== Protein abundance in human NCI-H460 lung cancer cells carrying a non-targeting shRNA (rows 1–172 of 6541) ==

NCI-H460 is a human large-cell lung carcinoma line that is widely used in studies of lung cancer biology and tumour immunity. These cells carried a non-targeting control shRNA and served as the reference population in a study of how TM9SF2 controls trafficking of the immune checkpoint ligand PD-L1. Whole-cell lysates were digested with trypsin and measured by data-independent acquisition mass spectrometry.

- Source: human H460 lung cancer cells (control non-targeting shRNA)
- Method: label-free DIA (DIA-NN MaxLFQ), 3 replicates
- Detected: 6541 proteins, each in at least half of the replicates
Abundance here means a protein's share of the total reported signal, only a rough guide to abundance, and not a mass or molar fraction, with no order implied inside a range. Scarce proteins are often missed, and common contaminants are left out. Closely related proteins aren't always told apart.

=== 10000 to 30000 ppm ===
{"Gene name": "H2BC12/H2BC12L/H2BC4", "Protein id": "O60814", "Protein": "Histone H2B type 1-K"}
{"Gene name": "H4C1", "Protein id": "P62805", "Protein": "Histone H4"}
{"Gene name": "HSP90AB1", "Protein id": "P08238", "Protein": "Heat shock protein HSP 90-beta"}

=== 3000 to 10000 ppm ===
{"Gene name": "ACTB/ACTG1", "Accession": "P60709", "Protein": "Actin, cytoplasmic 1"}
{"Gene name": "ALDOA", "Accession": "P04075", "Protein": "Fructose-bisphosphate aldolase A"}
{"Gene name": "ATP5F1A", "Accession": "P25705", "Protein": "ATP synthase F(1) complex subunit alpha, mitochondrial"}
{"Gene name": "EEF1A1/EEF1A1P5", "Accession": "P68104", "Protein": "Elongation factor 1-alpha 1"}
{"Gene name": "ENO1", "Accession": "P06733", "Protein": "Alpha-enolase"}
{"Gene name": "GAPDH", "Accession": "P04406", "Protein": "Glyceraldehyde-3-phosphate dehydrogenase"}
{"Gene name": "H1-2", "Accession": "P16403", "Protein": "Histone H1.2"}
{"Gene name": "H1-5", "Accession": "P16401", "Protein": "Histone H1.5"}
{"Gene name": "H2AX", "Accession": "P16104", "Protein": "Histone H2AX"}
{"Gene name": "H3C1/H3-3A/H3-4/…", "Accession": "P68431", "Protein": "Histone H3.1"}
{"Gene name": "HMGA1", "Accession": "P17096", "Protein": "High mobility group protein HMG-I/HMG-Y"}
{"Gene name": "HNRNPA2B1", "Accession": "P22626", "Protein": "Heterogeneous nuclear ribonucleoproteins A2/B1"}
{"Gene name": "HNRNPC", "Accession": "P07910", "Protein": "Heterogeneous nuclear ribonucleoproteins C1/C2"}
{"Gene name": "HNRNPU", "Accession": "Q00839", "Protein": "Heterogeneous nuclear ribonucleoprotein U"}
{"Gene name": "HSP90AA1", "Accession": "P07900", "Protein": "Heat shock protein HSP 90-alpha"}
{"Gene name": "HSPA8", "Accession": "P11142", "Protein": "Heat shock cognate 71 kDa protein"}
{"Gene name": "LDHA", "Accession": "P00338", "Protein": "L-lactate dehydrogenase A chain"}
{"Gene name": "LDHB", "Accession": "P07195", "Protein": "L-lactate dehydrogenase B chain"}
{"Gene name": "MDH2", "Accession": "P40926", "Protein": "Malate dehydrogenase, mitochondrial"}
{"Gene name": "MIF", "Accession": "P14174", "Protein": "Macrophage migration inhibitory factor"}
{"Gene name": "NME2", "Accession": "P22392", "Protein": "Nucleoside diphosphate kinase B"}
{"Gene name": "PFN1", "Accession": "P07737", "Protein": "Profilin-1"}
{"Gene name": "PPIA", "Accession": "P62937", "Protein": "Peptidyl-prolyl cis-trans isomerase A"}
{"Gene name": "PRDX1", "Accession": "Q06830", "Protein": "Peroxiredoxin-1"}
{"Gene name": "PRDX6", "Accession": "P30041", "Protein": "Peroxiredoxin-6"}
{"Gene name": "RAN", "Accession": "P62826", "Protein": "GTP-binding nuclear protein Ran"}
{"Gene name": "RPL27A", "Accession": "P46776", "Protein": "Large ribosomal subunit protein uL15"}
{"Gene name": "RPS27A", "Accession": "P62979", "Protein": "Ubiquitin-ribosomal protein eS31 fusion protein"}
{"Gene name": "STMN1", "Accession": "P16949", "Protein": "Stathmin"}
{"Gene name": "TRAP1", "Accession": "Q12931", "Protein": "Heat shock protein 75 kDa, mitochondrial"}
{"Gene name": "TUBB", "Accession": "P07437", "Protein": "Tubulin beta chain"}
{"Gene name": "TUBB4B", "Accession": "P68371", "Protein": "Tubulin beta-4B chain"}

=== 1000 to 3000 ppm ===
{"Gene name": "AARS1", "Accession": "P49588", "Name": "Alanine--tRNA ligase, cytoplasmic"}
{"Gene name": "ACTN4", "Accession": "O43707", "Name": "Alpha-actinin-4"}
{"Gene name": "AHCY", "Accession": "P23526", "Name": "Adenosylhomocysteinase"}
{"Gene name": "ARF5", "Accession": "P84085", "Name": "ADP-ribosylation factor 5"}
{"Gene name": "ATP5F1B", "Accession": "P06576", "Name": "ATP synthase F(1) complex subunit beta, mitochondrial"}
{"Gene name": "BLVRB", "Accession": "P30043", "Name": "Flavin reductase (NADPH)"}
{"Gene name": "CACYBP", "Accession": "Q9HB71", "Name": "Calcyclin-binding protein"}
{"Gene name": "CAPZB", "Accession": "P47756", "Name": "F-actin-capping protein subunit beta"}
{"Gene name": "CCT2", "Accession": "P78371", "Name": "T-complex protein 1 subunit beta"}
{"Gene name": "CCT3", "Accession": "P49368", "Name": "T-complex protein 1 subunit gamma"}
{"Gene name": "CCT4", "Accession": "P50991", "Name": "T-complex protein 1 subunit delta"}
{"Gene name": "CCT5", "Accession": "P48643", "Name": "T-complex protein 1 subunit epsilon"}
{"Gene name": "CCT8", "Accession": "P50990", "Name": "T-complex protein 1 subunit theta"}
{"Gene name": "CLIC1", "Accession": "O00299", "Name": "Chloride intracellular channel protein 1"}
{"Gene name": "COX5B", "Accession": "P10606", "Name": "Cytochrome c oxidase subunit 5B, mitochondrial"}
{"Gene name": "CS", "Accession": "O75390", "Name": "Citrate synthase, mitochondrial"}
{"Gene name": "DDX21", "Accession": "Q9NR30", "Name": "Nucleolar RNA helicase 2"}
{"Gene name": "DDX39B", "Accession": "Q13838", "Name": "Spliceosome RNA helicase DDX39B"}
{"Gene name": "DHX9", "Accession": "Q08211", "Name": "ATP-dependent RNA helicase A"}
{"Gene name": "EEF1G", "Accession": "P26641", "Name": "Elongation factor 1-gamma"}
{"Gene name": "EEF2", "Accession": "P13639", "Name": "Elongation factor 2"}
{"Gene name": "EIF2S3", "Accession": "P41091", "Name": "Eukaryotic translation initiation factor 2 subunit 3"}
{"Gene name": "EIF5A", "Accession": "P63241", "Name": "Eukaryotic translation initiation factor 5A-1"}
{"Gene name": "ESD", "Accession": "P10768", "Name": "S-formylglutathione hydrolase"}
{"Gene name": "FAU", "Accession": "P62861", "Name": "Ubiquitin-like FUBI-ribosomal protein eS30 fusion protein"}
{"Gene name": "FBL", "Accession": "P22087", "Name": "rRNA 2'-O-methyltransferase fibrillarin"}
{"Gene name": "FUS", "Accession": "P35637", "Name": "RNA-binding protein FUS"}
{"Gene name": "GDI2", "Accession": "P50395", "Name": "Rab GDP dissociation inhibitor beta"}
{"Gene name": "GOT2", "Accession": "P00505", "Name": "Aspartate aminotransferase, mitochondrial"}
{"Gene name": "GPI", "Accession": "P06744", "Name": "Glucose-6-phosphate isomerase"}
{"Gene name": "GSTO1", "Accession": "P78417", "Name": "Glutathione S-transferase omega-1"}
{"Gene name": "HDGF", "Accession": "P51858", "Name": "Hepatoma-derived growth factor"}
{"Gene name": "HMGB1", "Accession": "P09429", "Name": "High mobility group protein B1"}
{"Gene name": "HMGB2", "Accession": "P26583", "Name": "High mobility group protein B2"}
{"Gene name": "HNRNPA1", "Accession": "P09651", "Name": "Heterogeneous nuclear ribonucleoprotein A1"}
{"Gene name": "HNRNPA3", "Accession": "P51991", "Name": "Heterogeneous nuclear ribonucleoprotein A3"}
{"Gene name": "HNRNPD", "Accession": "Q14103", "Name": "Heterogeneous nuclear ribonucleoprotein D0"}
{"Gene name": "HNRNPH1", "Accession": "P31943", "Name": "Heterogeneous nuclear ribonucleoprotein H"}
{"Gene name": "HNRNPK", "Accession": "P61978", "Name": "Heterogeneous nuclear ribonucleoprotein K"}
{"Gene name": "HNRNPL", "Accession": "P14866", "Name": "Heterogeneous nuclear ribonucleoprotein L"}
{"Gene name": "HSP90B1", "Accession": "P14625", "Name": "Endoplasmin"}
{"Gene name": "HSPA1A/HSPA1B", "Accession": "P0DMV8", "Name": "Heat shock 70 kDa protein 1A"}
{"Gene name": "HSPA9", "Accession": "P38646", "Name": "Stress-70 protein, mitochondrial"}
{"Gene name": "HSPD1", "Accession": "P10809", "Name": "60 kDa heat shock protein, mitochondrial"}
{"Gene name": "HSPE1", "Accession": "P61604", "Name": "10 kDa heat shock protein, mitochondrial"}
{"Gene name": "ILF2", "Accession": "Q12905", "Name": "Interleukin enhancer-binding factor 2"}
{"Gene name": "LCP1", "Accession": "P13796", "Name": "Plastin-2"}
{"Gene name": "LMNB1", "Accession": "P20700", "Name": "Lamin-B1"}
{"Gene name": "MACROH2A1", "Accession": "O75367", "Name": "Core histone macro-H2A.1"}
{"Gene name": "NCL", "Accession": "P19338", "Name": "Nucleolin"}
{"Gene name": "NPM1", "Accession": "P06748", "Name": "Nucleophosmin"}
{"Gene name": "PA2G4", "Accession": "Q9UQ80", "Name": "Proliferation-associated protein 2G4"}
{"Gene name": "PABPC1", "Accession": "P11940", "Name": "Polyadenylate-binding protein 1"}
{"Gene name": "PABPC4", "Accession": "Q13310", "Name": "Polyadenylate-binding protein 4"}
{"Gene name": "PCBP1", "Accession": "Q15365", "Name": "Poly(rC)-binding protein 1"}
{"Gene name": "PCBP2", "Accession": "Q15366", "Name": "Poly(rC)-binding protein 2"}
{"Gene name": "PDIA6", "Accession": "Q15084", "Name": "Protein disulfide-isomerase A6"}
{"Gene name": "PGK1", "Accession": "P00558", "Name": "Phosphoglycerate kinase 1"}
{"Gene name": "PHB1", "Accession": "P35232", "Name": "Prohibitin 1"}
{"Gene name": "PHGDH", "Accession": "O43175", "Name": "D-3-phosphoglycerate dehydrogenase"}
{"Gene name": "PRKDC", "Accession": "P78527", "Name": "DNA-dependent protein kinase catalytic subunit"}
{"Gene name": "PSAP", "Accession": "P07602", "Name": "Prosaposin"}
{"Gene name": "PSAT1", "Accession": "Q9Y617", "Name": "Phosphoserine aminotransferase"}
{"Gene name": "PTBP1", "Accession": "P26599", "Name": "Polypyrimidine tract-binding protein 1"}
{"Gene name": "PTGES3", "Accession": "Q15185", "Name": "Prostaglandin E synthase 3"}
{"Gene name": "RACK1", "Accession": "P63244", "Name": "Small ribosomal subunit protein RACK1"}
{"Gene name": "RANBP1", "Accession": "P43487", "Name": "Ran-specific GTPase-activating protein"}
{"Gene name": "RBMX", "Accession": "P38159", "Name": "RNA-binding motif protein, X chromosome"}
{"Gene name": "RPL10", "Accession": "P27635", "Name": "Large ribosomal subunit protein uL16"}
{"Gene name": "RPL11", "Accession": "P62913", "Name": "Large ribosomal subunit protein uL5"}
{"Gene name": "RPL12", "Accession": "P30050", "Name": "Large ribosomal subunit protein uL11"}
{"Gene name": "RPL13", "Accession": "P26373", "Name": "Large ribosomal subunit protein eL13"}
{"Gene name": "RPL13A", "Accession": "P40429", "Name": "Large ribosomal subunit protein uL13"}
{"Gene name": "RPL17", "Accession": "P18621", "Name": "Large ribosomal subunit protein uL22"}
{"Gene name": "RPL18", "Accession": "Q07020", "Name": "Large ribosomal subunit protein eL18"}
{"Gene name": "RPL18A", "Accession": "Q02543", "Name": "Large ribosomal subunit protein eL20"}
{"Gene name": "RPL19", "Accession": "P84098", "Name": "Large ribosomal subunit protein eL19"}
{"Gene name": "RPL23", "Accession": "P62829", "Name": "Large ribosomal subunit protein uL14"}
{"Gene name": "RPL23A", "Accession": "P62750", "Name": "Large ribosomal subunit protein uL23"}
{"Gene name": "RPL27", "Accession": "P61353", "Name": "Large ribosomal subunit protein eL27"}
{"Gene name": "RPL3", "Accession": "P39023", "Name": "Large ribosomal subunit protein uL3"}
{"Gene name": "RPL31", "Accession": "P62899", "Name": "Large ribosomal subunit protein eL31"}
{"Gene name": "RPL36", "Accession": "Q9Y3U8", "Name": "Large ribosomal subunit protein eL36"}
{"Gene name": "RPL4", "Accession": "P36578", "Name": "Large ribosomal subunit protein uL4"}
{"Gene name": "RPL5", "Accession": "P46777", "Name": "Large ribosomal subunit protein uL18"}
{"Gene name": "RPL6", "Accession": "Q02878", "Name": "Large ribosomal subunit protein eL6"}
{"Gene name": "RPL7", "Accession": "P18124", "Name": "Large ribosomal subunit protein uL30"}
{"Gene name": "RPLP2", "Accession": "P05387", "Name": "Large ribosomal subunit protein P2"}
{"Gene name": "RPS12", "Accession": "P25398", "Name": "Small ribosomal subunit protein eS12"}
{"Gene name": "RPS14", "Accession": "P62263", "Name": "Small ribosomal subunit protein uS11"}
{"Gene name": "RPS15A", "Accession": "P62244", "Name": "Small ribosomal subunit protein uS8"}
{"Gene name": "RPS16", "Accession": "P62249", "Name": "Small ribosomal subunit protein uS9"}
{"Gene name": "RPS3", "Accession": "P23396", "Name": "Small ribosomal subunit protein uS3"}
{"Gene name": "RPS3A", "Accession": "P61247", "Name": "Small ribosomal subunit protein eS1"}
{"Gene name": "RPS4X", "Accession": "P62701", "Name": "Small ribosomal subunit protein eS4, X isoform"}
{"Gene name": "RPS5", "Accession": "P46782", "Name": "Small ribosomal subunit protein uS7"}
{"Gene name": "RPS6", "Accession": "P62753", "Name": "Small ribosomal subunit protein eS6"}
{"Gene name": "RPS8", "Accession": "P62241", "Name": "Small ribosomal subunit protein eS8"}
{"Gene name": "RPS9", "Accession": "P46781", "Name": "Small ribosomal subunit protein uS4"}
{"Gene name": "RPSA2/RPSA", "Accession": "A0A8I5KQE6", "Name": "Small ribosomal subunit protein uS2B"}
{"Gene name": "S100P", "Accession": "P25815", "Name": "Protein S100-P"}
{"Gene name": "SET", "Accession": "Q01105", "Name": "Protein SET"}
{"Gene name": "SFPQ", "Accession": "P23246", "Name": "Splicing factor, proline- and glutamine-rich"}
{"Gene name": "SLC25A1", "Accession": "P53007", "Name": "Tricarboxylate transport protein, mitochondrial"}
{"Gene name": "SLC25A3", "Accession": "Q00325", "Name": "Solute carrier family 25 member 3"}
{"Gene name": "SLC25A5", "Accession": "P05141", "Name": "ADP/ATP translocase 2"}
{"Gene name": "SOD1", "Accession": "P00441", "Name": "Superoxide dismutase [Cu-Zn]"}
{"Gene name": "SRSF1", "Accession": "Q07955", "Name": "Serine/arginine-rich splicing factor 1"}
{"Gene name": "SRSF3", "Accession": "P84103", "Name": "Serine/arginine-rich splicing factor 3"}
{"Gene name": "STIP1", "Accession": "P31948", "Name": "Stress-induced-phosphoprotein 1"}
{"Gene name": "TALDO1", "Accession": "P37837", "Name": "Transaldolase"}
{"Gene name": "TCP1", "Accession": "P17987", "Name": "T-complex protein 1 subunit alpha"}
{"Gene name": "TPI1", "Accession": "P60174", "Name": "Triosephosphate isomerase"}
{"Gene name": "TUBB6", "Accession": "Q9BUF5", "Name": "Tubulin beta-6 chain"}
{"Gene name": "TUFM", "Accession": "P49411", "Name": "Elongation factor Tu, mitochondrial"}
{"Gene name": "TXN", "Accession": "P10599", "Name": "Thioredoxin"}
{"Gene name": "VAPA", "Accession": "Q9P0L0", "Name": "Vesicle-associated membrane protein-associated protein A"}
{"Gene name": "VIM", "Accession": "P08670", "Name": "Vimentin"}
{"Gene name": "WARS1", "Accession": "P23381", "Name": "Tryptophan--tRNA ligase, cytoplasmic"}
{"Gene name": "XRCC6", "Accession": "P12956", "Name": "X-ray repair cross-complementing protein 6"}
{"Gene name": "YBX1", "Accession": "P67809", "Name": "Y-box-binding protein 1"}
{"Gene name": "YWHAQ", "Accession": "P27348", "Name": "14-3-3 protein theta"}
{"Gene name": "YWHAZ", "Accession": "P63104", "Name": "14-3-3 protein zeta/delta"}

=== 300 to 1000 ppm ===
{"Gene": "EIF4A1", "Protein id": "P60842", "Protein name": "Eukaryotic initiation factor 4A-I"}
{"Gene": "HNRNPM", "Protein id": "P52272", "Protein name": "Heterogeneous nuclear ribonucleoprotein M"}
{"Gene": "HSPA5", "Protein id": "P11021", "Protein name": "Endoplasmic reticulum chaperone BiP"}
{"Gene": "ILF3", "Protein id": "Q12906", "Protein name": "Interleukin enhancer-binding factor 3"}
{"Gene": "PSMA7", "Protein id": "O14818", "Protein name": "Proteasome subunit alpha type-7"}
{"Gene": "RPL32", "Protein id": "P62910", "Protein name": "Large ribosomal subunit protein eL32"}
{"Gene": "RPS20", "Protein id": "P60866", "Protein name": "Small ribosomal subunit protein uS10"}
{"Gene": "S100A11", "Protein id": "P31949", "Protein name": "Protein S100-A11"}
{"Gene": "SERBP1", "Protein id": "Q8NC51", "Protein name": "SERPINE1 mRNA-binding protein 1"}
{"Gene": "SND1", "Protein id": "Q7KZF4", "Protein name": "Staphylococcal nuclease domain-containing protein 1"}
{"Gene": "SRSF7", "Protein id": "Q16629", "Protein name": "Serine/arginine-rich splicing factor 7"}
{"Gene": "VARS1", "Protein id": "P26640", "Protein name": "Valine--tRNA ligase"}
{"Gene": "VAT1", "Protein id": "Q99536", "Protein name": "Synaptic vesicle membrane protein VAT-1 homolog"}
{"Gene": "VCP", "Protein id": "P55072", "Protein name": "Transitional endoplasmic reticulum ATPase"}

The most abundant proteins are typical of a rapidly proliferating cultured cell. Core histones, HSP90, cytoplasmic actin, hnRNPs, ribosomal proteins and the glycolytic enzymes GAPDH, ENO1, ALDOA and LDHA/B lead the list.